Protein abundance in mouse E14Tg2a embryonic stem cells in 2i/LIF ground-state culture (1 to 227 of 4546)

Mouse E14Tg2a embryonic stem cells were kept long term in serum-free medium with LIF plus two inhibitors, PD0325901 against MEK and CHIR99021 against GSK3 (2iL). This blocks differentiation signals and holds the cells in the naïve 'ground state' of pluripotency. Whole-cell lysates were analysed by label-free mass spectrometry.

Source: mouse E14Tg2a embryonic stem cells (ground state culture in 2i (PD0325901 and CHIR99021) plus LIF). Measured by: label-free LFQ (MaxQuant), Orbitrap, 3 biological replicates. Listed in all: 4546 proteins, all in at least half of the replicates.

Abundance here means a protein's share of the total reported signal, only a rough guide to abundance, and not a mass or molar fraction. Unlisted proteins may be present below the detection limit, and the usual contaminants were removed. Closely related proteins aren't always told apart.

Heat shock protein HSP 90-beta (Hsp90ab1): 1.4%; Actin, cytoplasmic 2 (Actg1): 1.3%; Elongation factor 1-alpha 1 (Eef1a1): 1.2%; Histone H4 (H4c1): 1.1%; Heat shock cognate 71 kDa protein (Hspa8): 0.98%; Heat shock protein HSP 90-alpha (Hsp90aa1): 0.79%; Pyruvate kinase PKM (Pkm): 0.74%; Glyceraldehyde-3-phosphate dehydrogenase (Gapdh): 0.74%; Elongation factor 2 (Eef2): 0.68%; Tubulin beta-4B chain (Tubb4b/Tubb4a): 0.67%; Nucleophosmin (Npm1): 0.59%; Tubulin alpha-1A chain (Tuba1a): 0.59%; Alpha-enolase (Eno1): 0.57%; Histone H2A type 2-A (Hist2h2aa1/H2ac20): 0.55%; 60 kDa heat shock protein, mitochondrial (Hspd1): 0.54%; ATP synthase F(1) complex catalytic subunit beta, mitochondrial (Atp5f1b): 0.53%; Histone H3.2 (H3c2): 0.53%; Histone H2B type 1-M (H2bc14/H2bc9/H2bc18/…): 0.52%; Nucleolin (Ncl): 0.51%; Peptidyl-prolyl cis-trans isomerase A (Ppia): 0.48%; Fructose-bisphosphate aldolase (Aldoa): 0.47%; Eukaryotic initiation factor 4A-I (Eif4a1): 0.46%.
14-3-3 protein epsilon (Ywhae): 0.42%; ATP synthase F(1) complex subunit alpha, mitochondrial (Atp5f1a): 0.4%; Myb-binding protein 1A (Mybbp1a): 0.4%; Nucleoside diphosphate kinase B (Nme2): 0.39%; Peptidyl-prolyl cis-trans isomerase FKBP4 (Fkbp4): 0.37%; Fatty acid synthase (Fasn): 0.37%; Histone H1.2 (H1-2): 0.37%; Clathrin heavy chain 1 (Cltc): 0.36%; Heterogeneous nuclear ribonucleoproteins A2/B1 (Hnrnpa2b1): 0.35%; Peroxiredoxin-1 (Prdx1): 0.34%; Small ribosomal subunit protein uS3 (Rps3): 0.33%; Creatine kinase B-type (Ckb): 0.32%; Large ribosomal subunit protein uL4 (Rpl4): 0.32%; Heat shock 70 kDa protein 4 (Hspa4): 0.32%; Heterogeneous nuclear ribonucleoprotein U (Hnrnpu): 0.32%; Transcription intermediary factor 1-beta (Trim28): 0.31%; Cofilin-1 (Cfl1): 0.29%; Heterogeneous nuclear ribonucleoprotein K (Hnrnpk): 0.29%; Large ribosomal subunit protein uL3 (Rpl3): 0.28%; Importin subunit beta-1 (Kpnb1): 0.28%; Lamin-B1 (Lmnb1): 0.28%; T-complex protein 1 subunit theta (Cct8): 0.28%.
Transketolase (Tkt): 0.28%; T-complex protein 1 subunit beta (Cct2): 0.27%; Transitional endoplasmic reticulum ATPase (Vcp): 0.27%; Small ribosomal subunit protein eS4 (Rps4x): 0.27%; Small ribosomal subunit protein eS1 (Rps3a): 0.27%; Elongation factor 1-gamma (Eef1g): 0.27%; 14-3-3 protein zeta/delta (Ywhaz): 0.26%; Small ribosomal subunit protein uS2 (Rpsa): 0.26%; T-complex protein 1 subunit gamma (Cct3): 0.26%; Stress-induced-phosphoprotein 1 (Stip1): 0.26%; Large ribosomal subunit protein eL6 (Rpl6): 0.26%; SERPINE1 mRNA-binding protein 1 (Serbp1): 0.26%; Large ribosomal subunit protein uL30 (Rpl7): 0.26%; ADP/ATP translocase 2 (Slc25a5): 0.25%; Protein SET (Set): 0.25%; Small ribosomal subunit protein RACK1 (Rack1): 0.25%; Heterogeneous nuclear ribonucleoprotein M (Hnrnpm): 0.25%; Large ribosomal subunit protein eL8 (Rpl7a): 0.25%; Adenosylhomocysteinase (Ahcy): 0.25%; Heterogeneous nuclear ribonucleoprotein F (Hnrnpf): 0.25%; Protein disulfide-isomerase (P4hb): 0.25%; Exportin-2 (Cse1l): 0.24%.
ATP-citrate synthase (Acly): 0.24%; Probable ATP-dependent RNA helicase DDX5 (Ddx5): 0.23%; Heterogeneous nuclear ribonucleoprotein A1 (Hnrnpa1): 0.23%; Stress-70 protein, mitochondrial (Hspa9): 0.23%; Asparagine synthetase [glutamine-hydrolyzing] (Asns): 0.23%; Heterogeneous nuclear ribonucleoprotein A3 (Hnrnpa3): 0.23%; Small ribosomal subunit protein uS5 (Rps2): 0.23%; GTP-binding nuclear protein Ran (Ran): 0.22%; Nuclear autoantigenic sperm protein (Nasp): 0.22%; L-threonine 3-dehydrogenase, mitochondrial (Tdh): 0.22%; Phosphoglycerate kinase 1 (Pgk1): 0.22%; T-complex protein 1 subunit epsilon (Cct5): 0.22%; L-lactate dehydrogenase A chain (Ldha): 0.21%; T-complex protein 1 subunit delta (Cct4): 0.21%; DNA topoisomerase 2-alpha (Top2a): 0.21%; T-complex protein 1 subunit zeta (Cct6a): 0.21%; Ubiquitin-like modifier-activating enzyme 1 (Uba1): 0.21%; Triosephosphate isomerase (Tpi1): 0.21%; Splicing factor, proline- and glutamine-rich (Sfpq): 0.21%; Large ribosomal subunit protein uL10 (Rplp0): 0.21%; Phosphoglycerate mutase 1 (Pgam1): 0.21%; Protein disulfide-isomerase A3 (Pdia3): 0.21%.
Small ribosomal subunit protein uS4 (Rps9): 0.2%; Small ribosomal subunit protein uS17 (Rps11): 0.2%; Vimentin (Vim): 0.2%; Profilin-1 (Pfn1): 0.2%; T-complex protein 1 subunit eta (Cct7): 0.2%; Endoplasmin (Hsp90b1): 0.2%; ATP-dependent RNA helicase DDX3X (Ddx3x): 0.2%; ATP-dependent RNA helicase A (Dhx9): 0.2%; Poly [ADP-ribose] polymerase 1 (Parp1): 0.19%; Cytoplasmic dynein 1 heavy chain 1 (Dync1h1): 0.19%; DNA replication licensing factor MCM6 (Mcm6): 0.19%; Cytosol aminopeptidase (Lap3): 0.19%; Spliceosome RNA helicase Ddx39b (Ddx39b): 0.19%; T-complex protein 1 subunit alpha (Tcp1): 0.19%; Proliferation-associated protein 2G4 (Pa2g4): 0.19%; Polyadenylate-binding protein 1 (Pabpc1): 0.19%; Prothymosin alpha (Ptma): 0.19%; Inosine-5'-monophosphate dehydrogenase 2 (Impdh2): 0.18%; DNA replication licensing factor MCM3 (Mcm3): 0.18%; Poly(rC)-binding protein 1 (Pcbp1): 0.18%; Large ribosomal subunit protein uL2 (Rpl8): 0.18%; Non-selective voltage-gated ion channel VDAC1 (Vdac1): 0.18%.
Multifunctional protein CAD (Cad): 0.18%; Spectrin beta chain, non-erythrocytic 1 (Sptbn1): 0.18%; Eukaryotic translation initiation factor 3 subunit A (Eif3a): 0.18%; High mobility group protein B2 (Hmgb2): 0.17%; Spectrin alpha chain, non-erythrocytic 1 (Sptan1): 0.17%; Calreticulin (Calr): 0.17%; Small ribosomal subunit protein uS15 (Rps13): 0.17%; Uridine phosphorylase 1 (Upp1): 0.17%; Endoplasmic reticulum chaperone BiP (Hspa5): 0.17%; Tubulin beta-5 chain (Tubb5): 0.17%; Heterogeneous nuclear ribonucleoprotein L (Hnrnpl): 0.17%; Small ribosomal subunit protein eS7 (Rps7): 0.17%; Ribosomal protein (Rpl10a): 0.17%; DNA replication licensing factor MCM5 (Mcm5): 0.16%; Large ribosomal subunit protein eL15 (Rpl15): 0.16%; Large ribosomal subunit protein uL23 (Rpl23a): 0.16%; Calnexin (Canx): 0.16%; Small ribosomal subunit protein uS7 (Rps5): 0.16%; Glucose-6-phosphate isomerase (Gpi): 0.16%; Insulin-like growth factor 2 mRNA-binding protein 1 (Igf2bp1): 0.16%; Small ribosomal subunit protein uS13 (Rps18): 0.16%; Large ribosomal subunit protein eL18 (Rpl18): 0.16%.
DNA mismatch repair protein Msh6 (Msh6): 0.16%; High mobility group protein B1 (Hmgb1): 0.16%; Malate dehydrogenase, mitochondrial (Mdh2): 0.16%; Small ribosomal subunit protein eS19 (Rps19): 0.16%; Large ribosomal subunit protein uL16 (Rpl10): 0.16%; Polypyrimidine tract-binding protein 1 (Ptbp1): 0.15%; DNA replication licensing factor MCM2 (Mcm2): 0.15%; Histone H2A.Z (H2az1/H2az2): 0.15%; Hexokinase-2 (Hk2): 0.15%; Exportin-1 (Xpo1): 0.15%; 10 kDa heat shock protein, mitochondrial (Hspe1): 0.15%; Alpha-actinin-4 (Actn4): 0.15%; Eukaryotic translation initiation factor 4 gamma 1 (Eif4g1): 0.15%; Large ribosomal subunit protein P2 (Rplp2): 0.15%; Eukaryotic translation initiation factor 5A-1 (Eif5a): 0.15%; Large ribosomal subunit protein uL18 (Rpl5): 0.15%; Ubiquitin-ribosomal protein eS31 fusion protein (Rps27a): 0.14%; DNA replication licensing factor MCM7 (Mcm7): 0.14%; Heterogeneous nuclear ribonucleoproteins C1/C2 (Hnrnpc): 0.14%; Large ribosomal subunit protein eL13 (Rpl13): 0.14%; Large ribosomal subunit protein eL31 (Rpl31): 0.14%; Large ribosomal subunit protein eL19 (Rpl19): 0.14%.
Rab GDP dissociation inhibitor beta (Gdi2): 0.14%; Protein RCC2 (Rcc2): 0.14%; Tropomyosin alpha-3 chain (Tpm3): 0.14%; Argininosuccinate synthase (Ass1): 0.14%; Protein disulfide-isomerase A4 (Pdia4): 0.14%; Small ribosomal subunit protein eS12 (Rps12): 0.14%; Serine/threonine-protein phosphatase 2A 65 kDa regulatory subunit A alpha isoform (Ppp2r1a): 0.14%; Small ribosomal subunit protein eS8 (Rps8): 0.14%; Cullin-associated NEDD8-dissociated protein 1 (Cand1): 0.14%; Alanine--tRNA ligase, cytoplasmic (Aars1): 0.14%; Heat shock protein beta-1 (Hspb1): 0.13%; A-kinase anchor protein 12 (Akap12): 0.13%; Pre-mRNA-processing-splicing factor 8 (Prpf8): 0.13%; C-1-tetrahydrofolate synthase, cytoplasmic (Mthfd1): 0.13%; Bifunctional glutamate/proline--tRNA ligase (Eprs1): 0.13%; Prohibitin 1 (Phb1): 0.13%; Aspartate aminotransferase, mitochondrial (Got2): 0.13%; 26S proteasome non-ATPase regulatory subunit 2 (Psmd2): 0.13%; Large ribosomal subunit protein eL28 (Rpl28): 0.13%; Proliferating cell nuclear antigen (Pcna): 0.13%; Large ribosomal subunit protein eL14 (Rpl14): 0.13%; Fascin (Fscn1): 0.13%.
Importin-5 (Ipo5): 0.13%; 6-phosphogluconate dehydrogenase, decarboxylating (Pgd): 0.13%; Large ribosomal subunit protein eL27 (Rpl27): 0.12%; Superoxide dismutase [Cu-Zn] (Sod1): 0.12%; Moesin (Msn): 0.12%; U5 small nuclear ribonucleoprotein 200 kDa helicase (Snrnp200): 0.12%; Large ribosomal subunit protein eL20 (Rpl18a): 0.12%; Histone H1.1 (H1-1): 0.12%; Ras GTPase-activating protein-binding protein 1 (G3bp1): 0.12%; Trifunctional purine biosynthetic protein adenosine-3 (Gart): 0.12%; Prohibitin-2 (Phb2): 0.12%; DNA replication licensing factor MCM4 (Mcm4): 0.12%; Large ribosomal subunit protein uL24 (Rpl26): 0.12%; Histone H1.5 (H1-5): 0.12%; Small ribosomal subunit protein uS19 (Rps15): 0.12%; Filamin-B (Flnb): 0.12%; Large ribosomal subunit protein uL14 (Rpl23): 0.12%; Nucleolar RNA helicase 2 (Ddx21): 0.12%; Ubiquinone biosynthesis monooxygenase COQ6, mitochondrial (Coq6): 0.12%; DNA mismatch repair protein Msh2 (Msh2): 0.12%; Small ribosomal subunit protein uS9 (Rps16): 0.12%; Elongation factor 1-delta (Eef1d): 0.11%.
Large ribosomal subunit protein uL11 (Rpl12): 0.11%; Staphylococcal nuclease domain-containing protein 1 (Snd1): 0.11%; Acidic leucine-rich nuclear phosphoprotein 32 family member A (Anp32a): 0.11%; Rho GDP-dissociation inhibitor 1 (Arhgdia): 0.11%; Large ribosomal subunit protein eL32 (Rpl32): 0.11%; Heterogeneous nuclear ribonucleoprotein D0 (Hnrnpd): 0.11%; DNA damage-binding protein 1 (Ddb1): 0.11%; Large ribosomal subunit protein uL29 (Rpl35): 0.11%; Nucleoprotein TPR (Tpr): 0.11%; Bifunctional phosphoribosylaminoimidazole carboxylase/phosphoribosylaminoimidazole succinocarboxamide synthetase (Paics): 0.11%; Large ribosomal subunit protein uL15 (Rpl27a): 0.11%; Large ribosomal subunit protein uL13 (Rpl13a): 0.11%; Isocitrate dehydrogenase [NADP] cytoplasmic (Idh1): 0.11%; Dystonin (Dst): 0.11%; Transaldolase (Taldo1): 0.11%; 14-3-3 protein gamma (Ywhag): 0.11%; Filamin-A (Flna): 0.11%; Macrophage migration inhibitory factor (Mif): 0.11%; L-lactate dehydrogenase B chain (Ldhb): 0.11%; Heterogeneous nuclear ribonucleoprotein A0 (Hnrnpa0): 0.11%; Aspartate--tRNA ligase, cytoplasmic (Dars1): 0.11%; Aldo-keto reductase family 1 member B1 (Akr1b1): 0.11%.
Bifunctional purine biosynthesis protein ATIC (Atic): 0.11%; Nuclear migration protein nudC (Nudc): 0.1%; Large ribosomal subunit protein uL5 (Rpl11): 0.1%; Small ribosomal subunit protein eS10 (Rps10): 0.1%; Large ribosomal subunit protein uL6 (Rpl9): 0.1%; Small ribosomal subunit protein eS6 (Rps6): 0.1%; Chromodomain-helicase-DNA-binding protein 4 (Chd4): 0.1%.

Chaperones such as HSP90 and HSC70, translation elongation factors, glycolytic enzymes and core histones rank highest, as expected for fast-growing cultured cells. Creatine kinase B and fatty acid synthase also sit among the most abundant proteins.